== Ptprs, Receptor-type tyrosine-protein phosphatase S, Mus musculus [B0V2N1] ==

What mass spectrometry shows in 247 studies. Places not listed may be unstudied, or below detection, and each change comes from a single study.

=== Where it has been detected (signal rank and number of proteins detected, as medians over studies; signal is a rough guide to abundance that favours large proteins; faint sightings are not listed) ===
- dentate gyrus [#390 of 3800 (2 studies, 170 to 610)]
- mixed forebrain culture [#490 of 3300 (1 study)]
- cultured hippocampal neurons [#580 of 4400 (1 study)]
- hippocampal neurons [#750 of 7300 (2 studies, 660 to 840)]
- cortical neurons (Mus musculus with West Nile virus) [#950 of 4800 (1 study)]
- thalamus [#1300 of 8800 (1 study)]
- prefrontal cortex [#1000 of 5600 (4 studies, 480 to 1300)]
- hippocampus [#950 of 4100 (42 studies, middle half 610 to 1400)]
- cerebrospinal fluid [#680 of 1800 (5 studies, 330 to 760)]
- striatum [#1200 of 5400 (8 studies, middle half 840 to 1600)]
- embryo head [#1500 of 7400 (1 study)]
- cortical neurons [#1200 of 4900 (9 studies, middle half 810 to 1300)]
- brain [#1200 of 4400 (43 studies, middle half 860 to 1600)]
- frontal cortex [#1300 of 5400 (2 studies, 1100 to 1500)]
- cerebral cortex [#1300 of 4800 (14 studies, middle half 1100 to 1800)]
- medial prefrontal cortex [#990 of 2400 (1 study)]
- blood plasma [#990 of 2400 (1 study)]
- primary neurons [#1500 of 5000 (2 studies, 580 to 2300)]
- cortico-hippocampal neurons [#1300 of 3800 (1 study)]
- lung fibroblasts [#1800 of 7100 (1 study)]
- cortex [#1300 of 3400 (4 studies, 340 to 3200)]
- corpus callosum [#1600 of 5100 (2 studies, 1000 to 2100)]
- motor cortex [#1000 of 2100 (1 study)]
- hypothalamus [#2000 of 6300 (5 studies, 1200 to 2600)]
- nucleus accumbens [#1200 of 1900 (3 studies, 860 to 1200)]
- hippocampal slice culture [#1100 of 1800 (1 study)]
- embryonic cerebral cortex [#2100 of 6200 (2 studies, 1900 to 2400)]
- olfactory bulb [#1600 of 3600 (3 studies, 1300 to 1700)]
- inhibitory forebrain neurons [#1700 of 3800 (1 study)]
- cerebellum [#2400 of 6000 (6 studies, 1700 to 3200)]
- hippocampal CA pyramidal cell layer [#1900 of 3800 (1 study)]
- neocortex [#2300 of 5100 (1 study)]
- lymph node fibroblastic reticular cells [#1700 of 2800 (1 study)]
- pulmonary artery smooth muscle cells [#1500 of 2200 (1 study)]
- cortical cultures (Mus musculus with Human alphaherpesvirus 1) [#2200 of 4100 (1 study)]
- forebrain [#3000 of 7600 (1 study)]
- neural stem cells [#2800 of 6500 (2 studies, 2600 to 3000)]
- blood myeloid cells [#2700 of 6000 (1 study)]
- cortical cultures [#2300 of 4200 (1 study)]
- podocytes [#3200 of 7400 (1 study)]
- fibroblasts [#3300 of 7900 (1 study)]
- ML-1 cells [#3100 of 7000 (1 study)]
- Hepa 1-6 cells [#3300 of 7800 (1 study)]
- circle of Willis [#2400 of 4000 (1 study)]
- dentate gyrus granule cell layer [#2300 of 3700 (1 study)]
- cardiac outflow tract [#3100 of 6200 (1 study)]
- spinal cord [#2800 of 5300 (2 studies, 2000 to 3700)]
- neuroblastoma tumor [#3700 of 8200 (2 studies, 3600 to 3700)]
- GT1-7 cells [#2500 of 3700 (1 study)]
- lung [#3600 of 7700 (2 studies, 2400 to 4800)]
- brainstem [#3000 of 5000 (2 studies, 1800 to 4100)]
- hepatoma cells [#3900 of 8600 (1 study)]
- kidney [#3900 of 8200 (3 studies, 2800 to 4000)]
- C2C12 cells [#3400 of 6100 (2 studies, 2700 to 4100)]
- retina [#3400 of 6100 (5 studies, 2200 to 4200)]
- B16-F10 cells [#3900 of 7400 (1 study)]
- thoracic aorta [#4200 of 7900 (1 study)]
- embryonic fibroblasts [#4400 of 8200 (3 studies, 4300 to 5700)]
- NIH-3T3 cells [#3900 of 6200 (2 studies, 3100 to 4700)]
- tenocytes [#4000 of 6200 (1 study)]
- somites [#4500 of 7800 (1 study)]
- anterior presomitic mesoderm [#4600 of 7800 (1 study)]
- CD8+ T cells [#4400 of 7200 (2 studies, 3800 to 5100)]
- MIN6 cells [#4800 of 8300 (1 study)]
- hippocampal graft (Homo sapiens with Mus musculus) [#4600 of 7600 (1 study)]
- visceral adipose tissue [#4900 of 8700 (1 study)]
- sciatic nerve [#4400 of 7000 (3 studies, 4000 to 4600)]
- IMG microglial cells [#4900 of 8300 (1 study)]
- subcutaneous adipose tissue [#5100 of 8700 (1 study)]
- posterior presomitic mesoderm [#4800 of 7800 (1 study)]
- mast cells [#4500 of 6600 (1 study)]
- Th2 cells [#4800 of 7200 (1 study)]

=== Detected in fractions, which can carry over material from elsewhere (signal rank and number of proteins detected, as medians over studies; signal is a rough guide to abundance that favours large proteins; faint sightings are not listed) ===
- B16-F1 cells, extracellular vesicles [#13 of 1500 (1 study)]
- B16-F1R2 cells, extracellular vesicles [#25 of 1500 (1 study)]
- B16-F10 cells, extracellular vesicles [#48 of 1400 (2 studies, 24 to 72)]
- brain, membranes [#210 of 3900 (3 studies, 200 to 740)]
- forebrain, integral membranes [#160 of 1900 (1 study)]
- Melan-A cells, extracellular vesicles [#170 of 830 (1 study)]
- cerebral cortex, synaptoneurosomes [#490 of 5500 (2 studies, 340 to 640)]
- brain, synaptoneurosomes [#540 of 4300 (1 study)]
- cortical cultures, culture medium [#450 of 2500 (1 study)]
- 8661 pancreatic cancer cells, culture medium [#520 of 2600 (1 study)]
- hippocampus, synaptic membranes [#550 of 2900 (1 study)]
- hippocampus, autophagic vesicles [#460 of 1800 (1 study)]
- brain, synaptic vesicles [#620 of 3100 (1 study)]
- hippocampus, P2 membrane fraction [#600 of 2900 (1 study)]
- hippocampus, synaptosomes [#730 of 4000 (4 studies, 630 to 970)]
- cortical cultures, culture medium (Mus musculus with Human alphaherpesvirus 1) [#590 of 2600 (1 study)]
- striatum synaptosomes, synaptosomes [#590 of 2500 (1 study)]
- neocortex, polysomes [#520 of 2000 (1 study)]
- brain, extracellular vesicles [#640 of 2900 (2 studies, 380 to 910)]
- dermal microvascular endothelial cells, extracellular vesicles [#690 of 3300 (1 study)]
- brain, synaptosomes [#520 of 1800 (1 study)]
- prefrontal cortex, synaptic membranes [#700 of 3100 (1 study)]
- synaptosomes [#690 of 3000 (1 study)]
- striatum, synaptosomes [#1200 of 7800 (1 study)]
- E0771 LM2 cells, plasma membrane [#790 of 3300 (1 study)]
- striatum, synaptic membranes [#720 of 2700 (2 studies, 670 to 780)]
- cerebral cortex, synaptosomes [#1400 of 8100 (1 study)]
- cortical neuron neurites, neurites [#1100 of 4500 (1 study)]
- frontal cortex, synaptosomes [#900 of 3100 (1 study)]
- brain endothelial cells, extracellular vesicles [#1400 of 4900 (1 study)]

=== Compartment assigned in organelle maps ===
- plasma membrane [cortical neurons, E14TG2a cells]

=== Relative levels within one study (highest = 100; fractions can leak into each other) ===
- brain 100, liver 17, kidney 16
- hippocampus 100, cerebral cortex 76, cerebellum 34
- brain 100, kidney 35, liver 32
- brain 100, lung 26, small intestine 21, heart 17, down to kidney 10
- dorsal spinal cord 100, sciatic nerve 53, dorsal root ganglion 36, paw skin 17
- fractions of neural stem cells: nucleus 100, whole 46, cytosol 32
- hippocampus 100, frontal cortex 84, septum 73, olfactory bulb 73, down to cerebellum 24
- fractions of 4T1 cells: small extracellular vesicles 100, motile vesicles 56, 2800 g pellet 35, large extracellular vesicles 25, down to blebbisomes 22

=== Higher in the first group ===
- primary CD4+ T cells from mice transduced with a Foxk1 vector vs primary CD4+ T cells from mice transduced with an empty vector | FOXK1 overexpression vs empty vector, both activated with CD3/CD28 for 24 h | 1.5-fold (n=4)
- CD8+ T cells from wild-type mice | CD3/CD28 stimulation for 48 h vs not stimulated, Foxk1 knockout | quantified only in KO 48 h (n=4)
- cultured primary mouse mast cells | IgE and IL-4 vs untreated | 1.6-fold (n=4)
- matrix vesicles isolated from extracellular matrix of MC3T3-E1 mouse osteoblast cultures | day 21 vs day 7 of osteogenic differentiation | 1.5-fold (n=3)
- MutuDC dendritic cell line from mouse | bafilomycin A1 vs mock | 6.4-fold (n=3)
- retina of mice | Ddx41 KI/KI knock-in vs wild type | 2.3-fold (n=3)
- sorted male germ cells from mouse testis | early pachytene vs zygotene spermatocytes | 2.4-fold (n=3)
- in vitro polarised CD4+ T cells from spleen and lymph nodes of mice | HDAC1 knockout vs wild type, under pathogenic Th2 polarisation | 1.7-fold (n=3)

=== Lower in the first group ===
- mouse 661W photoreceptor-derived cells | 50 uM H2O2 for 12 h vs untreated | 1.4-fold (n=3)
- primary B cells from mouse lymph nodes, activated in culture | rapamycin vs no rapamycin, both with anti-IgM + anti-CD40 + IL-4 | quantified only in IgM+CD40+IL-4 (n=3)
- splenic CD23+ B cells from mice, purified and stimulated in vitro | TLR9 ligand added vs none, in wild-type B cells stimulated with anti-IgM and anti-CD40 | 1.4-fold (n=4)
- in vitro activated cytotoxic T lymphocytes from mouse, maintained in IL-2 | cycloheximide vs none, during 4.5 h anti-CD3 restimulation, Usp30 knockout | quantified only in KO TCR 4.5 h (n=4)
- immortalized adult-derived mouse microglial (IMG) cells | LPS (24 h) vs untreated, in wild type cells | 2.4-fold (n=3)
- immortalized adult-derived mouse microglial (IMG) cells | LPS (24 h) vs untreated, in Kdm5b knockout cells | 2.5-fold (n=3)
- quiescent primary lung fibroblasts from mice, grown to confluence in culture | 32 °C vs 37 °C, both in 350 mOsm/l medium | 1.4-fold (n=2)
- conditioned medium of cultured pancreatic cancer cells derived from KPCP mouse tumors | BB94 vs DMSO | 2.9-fold (n=3)
- sorted male germ cells from mouse testis | round spermatids vs late diplotene spermatocytes | 1.9-fold (n=3)
- in vitro polarised CD4+ T cells from spleen and lymph nodes of mice | pathogenic Th2 (TSLP + anti-GITR) vs classical Th2 polarisation, in HDAC1 knockout cells | 1.8-fold (n=4)

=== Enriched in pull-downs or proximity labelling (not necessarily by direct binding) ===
- streptavidin pull-downs of biotinylated proteins from isolated cortical blood vessels of adult mice with astrocyte-specific AAV expression | astrocyte TurboID endfoot pull-down vs tdTomato control pull-down, both PBS-injected | 2.1-fold (n=3)
- biotin-labeled proteins enriched from mouse cerebellum after in vivo photo-proximity labeling with GRID2 nanobody Nb381-DBF and labeling reagent 1 | light irradiation (100 mA) vs no light | 2.4-fold (n=2)
- biotin-labeled proteins enriched from mouse cerebellum after in vivo photo-proximity labeling with GRID2 nanobody Nb381-DBF and labeling reagent 2 | light irradiation (100 mA) vs no light | 4-fold (n=2)
- biotin-labeled proteins enriched from mouse cerebellum after in vivo photo-proximity labeling with GRID2 nanobody Nb381-DBF and labeling reagent 2 | light irradiation (50 mA) vs 0 mA | 2.5-fold (n=2)
- biotin-labeled proteins enriched from mouse cerebellum after in vivo photo-proximity labeling with GRID2 nanobody Nb381-DBF and labeling reagent 3 (Hyd-PEG4-dBt) | light irradiation (100 mA) vs no light | 6.1-fold (n=2); this study has 2 more such comparisons
- immunoprecipitates from mouse hippocampus extract | anti-α1 IP vs anti-Gria2/3 control IP | 2.9-fold (n=4)
- anti-GFP pull-downs from mouse MIN6 cells expressing GFP-liprin-α1 vs anti-GFP pull-downs from mouse MIN6 cells expressing GFP | GFP-liprin-α1 pull-down vs GFP alone, basal glucose | quantified only in Liprin basal (n=3)

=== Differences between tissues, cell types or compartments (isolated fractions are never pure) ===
- extracellular vesicles from mouse 4T1 breast cancer cells | MoVes vs small EVs | 1.6-fold lower (n=3)
- extracellular vesicles from mouse 4T1 breast cancer cells | MoVes vs large EVs | 1.9-fold higher (n=3)
- Mus musculus | brain capillary fraction vs whole brain lysate | 7.9-fold lower (n=4)
- Mus musculus synaptic membranes | cerebellum vs hippocampus, males | 4-fold lower (n=4)
- Mus musculus | cerebellum vs frontal cortex | 3.5-fold lower (n=8)
- Mus musculus | GFP-positive interneurons vs GFP-negative cells, both sham | 2.6-fold higher (n=6)
- Mus musculus | dorsal spinal cord vs dorsal root ganglia | 2.7-fold higher (n=6)
- Mus musculus | kidney vs brain | 6.3-fold lower (n=2)
- Mus musculus | kidney vs brain | 2.9-fold lower (n=2)
- Mus musculus | liver vs brain | 5.9-fold lower (n=2)
- Mus musculus | liver vs brain | 3.2-fold lower (n=2)
- mouse neural stem cells | nucleus vs whole cell input | 2.1-fold higher (n=4)
- mouse neural stem cells | nucleus vs cytosol | 3-fold higher (n=4)
- Mus musculus T-cell blasts | TIS vs parental cell lysate | quantified only in CD4 TIS (n=3)
- Mus musculus T-cell blasts | exosomes vs parental cell lysate | quantified only in CD4 exosomes (n=3)

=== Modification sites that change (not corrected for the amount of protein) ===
- Y1623 phosphotyrosine (B0V2N1): mouse NMuMG mammary epithelial cells stably expressing the indicated construct | Fgfr2 lacking exon 18 vs full-length Fgfr2 | 1.7-fold lower (n=3)